**Mus musculus Fyttd1 UAP56-interacting factor**

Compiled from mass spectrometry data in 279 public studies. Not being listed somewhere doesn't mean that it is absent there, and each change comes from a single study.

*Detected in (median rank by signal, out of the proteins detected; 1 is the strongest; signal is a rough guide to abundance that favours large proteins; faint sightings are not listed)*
- Hepa 1-6 cells	no. 1200 of 7800 (1 study)
- forebrain excitatory neurons	no. 1200 of 4700 (1 study)
- round spermatids	no. 1500 of 6100 (2 studies, 750 to 2200)
- cardiac outflow tract	no. 1600 of 6200 (1 study)
- muscle-tendon junction	no. 1200 of 3400 (1 study)
- naive CD4+ T cells	no. 1500 of 4200 (2 studies, 900 to 2000)
- mini-oocytes	no. 1900 of 6000 (1 study)
- Neuro-2a cells	no. 2200 of 7200 (2 studies, 2000 to 2400)
- B16 cells	no. 2000 of 5600 (1 study)
- inhibitory forebrain neurons	no. 1700 of 3800 (1 study)
- IMG microglial cells	no. 2500 of 7700 (2 studies, 2100 to 2900)
- lung adenocarcinoma cells	no. 2100 of 5500 (1 study)
- pluripotent stem cells	no. 2400 of 7000 (1 study)
- B16-F10 cells	no. 2500 of 7400 (1 study)
- olfactory bulb	no. 2100 of 5200 (2 studies, 1300 to 2800)
- GT1-7 cells	no. 1900 of 4200 (1 study)
- neural retina	no. 2400 of 6200 (2 studies)
- glomerulus	no. 2400 of 6200 (4 studies, 1900 to 5500)
- activated CD4+ T cells	no. 2100 of 4800 (1 study)
- lung tumor	no. 2100 of 4400 (1 study)
- neuroblastoma tumor	no. 2800 of 8200 (2 studies, 2600 to 3100)
- kidney	no. 2700 of 7500 (4 studies, 2600 to 4900)
- skeletal muscle	no. 2500 of 6500 (3 studies, 1200 to 4200)
- RAW264.7 cells	no. 2500 of 6200 (1 study)
- microglia	no. 2600 of 6700 (6 studies, 1400 to 6300)
- induced regulatory T cells	no. 2000 of 3800 (1 study)
- retina	no. 2200 of 4800 (7 studies, 510 to 2800)
- pelvis	no. 2500 of 6100 (1 study)
- immortalized bone marrow-derived macrophages	no. 2600 of 6300 (1 study)
- testis	no. 2600 of 6200 (6 studies, 1000 to 5200)
- spermatocytes	no. 2800 of 7000 (1 study)
- intestinal epithelial cells	no. 2800 of 7300 (1 study)
- BV-2 cells	no. 2600 of 6200 (3 studies, 2400 to 4000)
- cortical neurons (Mus musculus with West Nile virus)	no. 2300 of 4800 (1 study)
- posterior presomitic mesoderm	no. 2900 of 7400 (1 study)
- pre-B cells	no. 1900 of 3100 (1 study)
- LM3 cells	no. 2600 of 5800 (1 study)
- nucleus pulposus	no. 2200 of 4300 (1 study)
- hippocampal neurons	no. 2900 of 7300 (2 studies, 2400 to 3500)
- cardiomyocytes	no. 2600 of 5800 (2 studies, 1900 to 3300)
- embryo	no. 2600 of 5700 (1 study)
- dentate gyrus granule cell layer	no. 2100 of 3700 (1 study)
- head	no. 2700 of 5800 (1 study)
- BMA3.1A7 cells	no. 2600 of 5500 (1 study)
- fibroblasts	no. 3100 of 7900 (1 study)
- Y1 cells	no. 2100 of 3400 (1 study)
- anterior presomitic mesoderm	no. 3100 of 7500 (1 study)
- intestinal crypts	no. 2300 of 4100 (1 study)
- femur	no. 2800 of 6200 (1 study)
- muscle stem cells	no. 2700 of 5900 (2 studies, 2400 to 3100)
- MEF cells	no. 2500 of 5100 (1 study)
- thoracic aorta	no. 3200 of 7900 (1 study)
- astrocytes	no. 2800 of 6200 (1 study)
- hepatocytes	no. 3000 of 7100 (2 studies, 2700 to 3300)
- forearm bone	no. 2900 of 6400 (1 study)
- somites	no. 3200 of 7500 (1 study)
- spermatogonia	no. 2800 of 5900 (2 studies, 2400 to 3200)
- muscle	no. 2200 of 3500 (1 study)
- activated B cells	no. 3200 of 7800 (2 studies, 3000 to 3400)
- 3T3-L1 adipocytes	no. 2000 of 3000 (1 study)
- spinal cord neural stem cells	no. 2700 of 5400 (1 study)
- spinal cord macrophages	no. 3400 of 8400 (1 study)
- cerebellum	no. 2900 of 6000 (7 studies, 2000 to 4500)
- spleen	no. 3400 of 7800 (4 studies, 1200 to 5200)
- retinal progenitor cells	no. 2600 of 4700 (1 study)
- embryonic stem cells	no. 2900 of 5600 (17 studies, middle half 2400 to 3400)
- hepatoma cells	no. 3600 of 8600 (1 study)
- frontal cortex	no. 2800 of 5400 (2 studies, 2700 to 3000)
- immortalized macrophages	no. 2700 of 4900 (1 study)
- cortical neurons	no. 2900 of 5800 (6 studies, 1600 to 4800)
- LLC cells	no. 2900 of 5500 (1 study)
- T cells	no. 3100 of 6100 (3 studies, 2300 to 4700)
- E0771 cells	no. 3000 of 6000 (1 study)
- primary neurons	no. 3800 of 9200 (1 study)
- primary myoblasts	no. 2800 of 5000 (2 studies, 1600 to 4100)
- striatum	no. 3500 of 7700 (2 studies, 3000 to 4000)
- heart	no. 2800 of 4900 (8 studies, middle half 2100 to 3400)
- lung	no. 3800 of 8800 (4 studies, 2300 to 5000)
- paw skin	no. 3400 of 6900 (2 studies, 3000 to 3700)
- embryo head	no. 3500 of 7400 (1 study)
- embryonic fibroblasts	no. 3400 of 6800 (12 studies, middle half 2800 to 3900)
- J774A.1 cells	no. 3200 of 5900 (1 study)
- blood progenitor cells	no. 3800 of 8300 (1 study)
- liver	no. 3500 of 7000 (15 studies, middle half 3200 to 4200)
- CGR8 cells	no. 3300 of 6000 (1 study)
- Pfa1 cells	no. 2700 of 4100 (1 study)
- blastocyst	no. 3100 of 5200 (2 studies, 2600 to 3500)
- marginal zone B cells	no. 3000 of 4900 (1 study)
- soleus muscle	no. 3000 of 4900 (2 studies, 2500 to 3500)
- splenic marginal zone B cells	no. 3000 of 4900 (1 study)
- right ventricle	no. 3000 of 4900 (1 study)
- mIMCD3 cells	no. 3200 of 5400 (1 study)
- left ventricle	no. 3000 of 4800 (3 studies, 2800 to 3500)
- hippocampus	no. 3400 of 6300 (10 studies, middle half 3200 to 3800)
- Hoxb8-derived macrophages	no. 3100 of 5100 (2 studies, 2400 to 3800)
- neocortex	no. 3100 of 5100 (1 study)
- tenocytes	no. 3500 of 6200 (1 study)
- colon epithelium (Mus musculus with Citrobacter rodentium)	no. 3500 of 6300 (1 study)
- CD8+ T cells	no. 3700 of 6900 (8 studies, middle half 3300 to 4400)
- brain	no. 3700 of 6900 (15 studies, middle half 3300 to 4300)
- brain endothelial cells	no. 3800 of 7200 (1 study)
- glomeruli	no. 4500 of 9700 (1 study)
- bone marrow-derived macrophages	no. 3600 of 6200 (3 studies, 3300 to 4600)
- pancreatic islets	no. 4300 of 8500 (2 studies, 3800 to 4800)
- spleen B cells	no. 3600 of 5900 (2 studies, 3500 to 3700)
- cerebral cortex	no. 3900 of 6800 (5 studies, 960 to 4400)
- CD4+ T cells	no. 4000 of 7200 (4 studies, 3000 to 5000)
- cultured microglia	no. 4000 of 7000 (1 study)
- colon epithelial cells	no. 4200 of 7700 (1 study)
- heart left ventricle	no. 3400 of 5100 (1 study)
- dorsal root ganglion	no. 4500 of 8800 (2 studies, 4200 to 4800)
- forebrain	no. 4200 of 7600 (1 study)
- spinal cord stem cell cultures	no. 3400 of 4900 (1 study)
- colon	no. 4700 of 9400 (2 studies, 4300 to 5000)
- MutuDC cells	no. 3900 of 6400 (1 study)
- splenic red pulp macrophages	no. 3900 of 6400 (1 study)
- diaphragm	no. 3900 of 6100 (1 study)
- thalamus	no. 4700 of 8800 (1 study)
- hypothalamus	no. 4300 of 7100 (2 studies, 4200 to 4300)
- thymus	no. 4500 of 7900 (2 studies, 4000 to 5000)
- cancer-associated fibroblasts	no. 3800 of 5500 (1 study)
- prefrontal cortex	no. 3900 of 5600 (2 studies, 3300 to 4400)
- peritoneal macrophages	no. 4300 of 6800 (1 study)
- small cell lung cancer cells	no. 3900 of 5700 (1 study)
- cytotoxic T cells	no. 4300 of 6800 (2 studies)
- lymph node T cells	no. 4400 of 7000 (1 study)
- sciatic nerve	no. 4500 of 7200 (2 studies, 4100 to 4900)
- kidney glomerulus	no. 5000 of 8800 (1 study)
- C2C12 cells	no. 4600 of 7200 (1 study)
- B cells	no. 4500 of 6800 (2 studies, 3800 to 5200)
- NSC-34 cells	no. 4400 of 6300 (1 study)
- ML-1 cells	no. 4600 of 7000 (1 study)
- NIH-3T3 cells	no. 4700 of 6800 (1 study)
- Th2 cells	no. 4900 of 7200 (1 study)
- large intestine	no. 4900 of 7300 (1 study)

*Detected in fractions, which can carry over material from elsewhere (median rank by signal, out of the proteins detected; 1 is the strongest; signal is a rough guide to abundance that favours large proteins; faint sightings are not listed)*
- pachytene/diplotene/diakinesis spermatocytes, chromatin	no. 63 of 2000 (1 study)
- embryonic stem cells, acid-extracted histones	no. 150 of 1200 (1 study)
- pluripotent stem cells, chromatin	no. 470 of 5600 (1 study)
- forebrain excitatory neurons, nucleus	no. 320 of 2100 (1 study)
- brain, pericentric heterochromatin	no. 420 of 2800 (1 study)
- testis, 80S ribosomes	no. 330 of 1300 (1 study)
- C2C12 cells, nucleus	no. 870 of 5800 (1 study)
- brain, nucleus	no. 680 of 3100 (1 study)
- embryonic stem cells, nucleus	no. 770 of 3100 (1 study)
- embryonic stem cells, chromatin	no. 970 of 4200 (3 studies, 320 to 1300)
- liver, nucleus	no. 820 of 2800 (1 study)

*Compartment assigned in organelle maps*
- nucleus	liver

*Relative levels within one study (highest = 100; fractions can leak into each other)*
- microglia 100, BV-2 cells 21, cultured microglia 18

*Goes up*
- splenic CD23+ B cells from mice, purified and stimulated in vitro; TLR9 ligand added vs none, in wild-type B cells stimulated with anti-IgM and anti-CD40: 1.4× (n=4)
- splenic CD23+ B cells from mice, purified and stimulated in vitro; TLR9 ligand added vs none, in Rock1 knockout B cells stimulated with anti-IgM and anti-CD40: 1.3× (n=4)
- sorted CD45-intermediate B220-intermediate IgM-negative pro- and pre-B cell precursors from bone marrow of mice; leukemia with heterozygous mutant IL7R vs control pro/pre-B cells: 1.7× (n=3)
- decellularized extracellular matrix of colon from mice; DSS colitis day 80 vs healthy: 2.3× (n=5)
- mouse embryonic fibroblasts and early iPSC colonies during reprogramming with Yamanaka factors; CYLD-deficient vs wild-type, day 4 of reprogramming: 1.6× (n=3)
- mouse E14Tg2a embryonic stem cells; epiblast-like stem cells (72 h) vs 2iL ground state: 2.1× (n=3)
- mouse E14Tg2a embryonic stem cells; 2iL to serum/LIF for 3 days vs 2iL: 2.4× (n=3)
- mouse E14Tg2a embryonic stem cells; 2iL to serum/LIF for 7 days vs 2iL: 1.8× (n=3)
- intestinal epithelial cells isolated from the colon of mice; wild-type Citrobacter rodentium infection vs uninfected: 1.4× (n=2)
- mouse MH22a hepatoma cells; tirapazamine-resistant subline (kept in 5 µM tirapazamine) vs parental line: 1.3× (n=3)
- primary hepatocytes isolated from liver of adult male C57BL/6NTac mice and 2D-cultured vs liver of adult male C57BL/6NTac mice; 24 h 2D culture of primary hepatocytes vs whole liver: quantified only in Cultured 24 h (n=8)
- primary myoblasts isolated from mouse gastrocnemius muscle and expanded in culture; ERK inhibitor (24 h) vs DMSO: 2.4× (n=3)
- sorted male germ cells from mouse testis; early pachytene vs zygotene spermatocytes: 2.9× (n=3)

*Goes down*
- primary B cells from mouse lymph nodes; activated vs naive: 1.6× (n=3)
- B cells purified from lymph nodes of adult C57BL/6 mice; anti-CD40 + IL-4 (40 h) vs naive: 2.2× (n=3)
- B cells purified from lymph nodes of adult C57BL/6 mice; anti-IgM + anti-CD40 + IL-4 (40 h) vs naive: 1.9× (n=3)
- B cells purified from lymph nodes of adult C57BL/6 mice; anti-IgM + IL-4 (40 h) vs naive: 2.2× (n=3)
- C2C12 mouse myotubes; T-cadherin siRNA vs control siRNA: 1.5× (n=4)
- cultured dorsal root ganglion explants of adult wild-type mice; oxaliplatin (50 uM, 48 h) vs vehicle: 2.1× (n=4)
- mouse embryonic stem cells (E14TG2a) differentiated towards epiblast-like cells; 72 h of epiblast-like cell induction vs untreated: 1.6× (n=4)
- mouse EPP2 pancreatic cancer cells with doxycycline-induced Cas9; Ctu1 knockout vs control, both with 50 nM rapamycin: 1.5× (n=5)
- mouse embryonic stem cell-derived gastruloids; 48 h vs 0 h: 2.3× (n=3)
- mini-gut organoids grown from mouse Lgr5+ intestinal stem cells in Matrigel; differentiated enterocyte-like state (Wnt inhibition with IWP-2) vs crypt-like state (Wnt stimulation with CHIR99021): 2.3× (n=3)
- mini-gut organoids grown in Matrigel from mouse Lgr5+ intestinal stem cells; differentiated (Wnt inhibition, IWP-2) vs crypt-like (Wnt stimulation, CHIR99021): 2.3× (n=3)
- Lin-negative leukemia stem cells sorted from spleens of leukemic mice; Slc6a6 (TauT) knockout vs wild type: 1.8× (n=5)
- quiescent primary lung fibroblasts from mice, grown to confluence in culture; 450 mOsm/l medium vs 350 mOsm/l control, both at 37 °C: 1.4× (n=2)
- sorted male germ cells from mouse testis; round spermatids vs late diplotene spermatocytes: 1.8× (n=3)
- murine T cells; IRE1 knockout vs wild type: 1.7× (n=3)

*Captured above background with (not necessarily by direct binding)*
- RNA-bound peptides from brain cells of 12-week-old wild-type and R6/2 Huntington's disease model mice; UV cross-linked vs non-cross-linked, wild type: 310× (n=5)
- RNA-bound peptides from brain cells of 12-week-old wild-type and R6/2 Huntington's disease model mice; UV cross-linked vs non-cross-linked, R6/2 model: 770× (n=5)
- biotin-labeled proteins enriched from mouse cerebellum after in vivo photo-proximity labeling with labeling reagent 2; Nb381-DBF (GRID2-targeted) vs MBF-COOH photosensitizer: 2× (n=2)
- anti-HA pull-downs from nuclear extracts of mouse E14TG2a embryonic stem cells; 3xHA-E2F6 pull-down vs control pull-down: 2.4× (n=5)
- anti-GFP pull-downs from nuclear extracts of mouse E14 embryonic stem cells; SPIC-GFP pull-down vs wild-type control pull-down, 2i inhibitors and LIF for 3 days: 2× (n=3)
- EU-RNA click-chemistry pull-downs from mouse embryonic stem cells; EU-labelled vs no-EU control, 0 h of NANOG degradation: quantified only in EU 0 h (n=3)
- EU-RNA click-chemistry pull-downs from mouse embryonic stem cells; EU-labelled vs no-EU control, 2 h of NANOG degradation: quantified only in EU 2 h (n=3)
- EU-RNA click-chemistry pull-downs from mouse embryonic stem cells; EU-labelled vs no-EU control, 6 h of NANOG degradation: quantified only in EU 6 h (n=3)
- anti-KLF5 and control IgG immunoprecipitations from mouse E14 embryonic stem cells; KLF5 antibody pull-down vs IgG control: quantified only in ESC KLF5 (n=3)
- oligo-dT pull-downs of mRNA-bound proteins from mouse mIMCD-3 cells; UV-crosslinked vs non-crosslinked oligo-dT pull-down, normoxia: 4.1× (n=4)
- oligo-dT pull-downs of mRNA-bound proteins from mouse mIMCD-3 cells; UV-crosslinked vs non-crosslinked oligo-dT pull-down, hypoxia: 8.6× (n=3)
- anti-pSer2-RNAPII immunoprecipitates from mouse embryonic fibroblasts vs anti-IgG control immunoprecipitates from mouse embryonic fibroblasts; pSer2-RNAPII pull-down vs IgG control: 2.1× (n=3)
- co-immunoprecipitations from mouse N2A cells expressing HA-tagged human SFPQ variants or empty vector; wild-type SFPQ pull-down vs empty vector: 2.4× (n=4)
- anti-EED pull-downs from mouse trophoblast stem cells; EED pull-down from wild-type vs Eed knockout cells: 3.1× (n=3)

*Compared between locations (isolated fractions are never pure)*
- Mus musculus; kidney vs brain: 1.4× lower (n=2)
- Mus musculus; liver vs brain: 1.5× lower (n=2)
- mouse neural stem cells; nucleus vs whole cell input: 3.4× higher (n=4)
- Mus musculus; pDC vs cDC2: 1.9× lower (n=4)
- soleus muscle of mice, dissected into parts; tendon vs central muscle: 4.3× lower (n=4)
- soleus muscle of mice, dissected into parts; tendon vs muscle-tendon junction: 3.8× lower (n=4)

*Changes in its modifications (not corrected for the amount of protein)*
- S117 phosphorylation (Q91Z49): ULK1/ULK2 double knockout mouse embryonic fibroblasts; HBSS starvation (1 h) vs fed DMEM, in ULK1-re-expressing cells: 2.2× lower (n=5)
- S23 phosphorylation (Q91Z49): mouse Ba/F3 pro-B cells expressing JAK2; EPO vs untreated, wild-type JAK2: 8.9× lower (n=4)
- S23 phosphorylation (Q91Z49): mouse Ba/F3 pro-B cells expressing JAK2 V617F; Ybx1 shRNA knockdown vs non-targeting shRNA: 2× higher (n=4)
- S264 phosphorylation (Q91Z49): cultured hippocampal neurons from mouse embryos (DIV21); high KCl (56 mM, 5 min) vs low KCl (5.6 mM, 5 min): 2× higher (n=4)
- T14 phosphorylation (Q91Z49): ULK1/ULK2 double knockout mouse embryonic fibroblasts; HBSS starvation (1 h) vs fed DMEM, in ULK1-re-expressing cells: 1.8× lower (n=5)
- T14 phosphorylation (Q91Z49): mouse embryonic stem cells grown in SILAC medium; etoposide (0.5 µM, 4 h) vs untreated: 2.5× lower (n=2)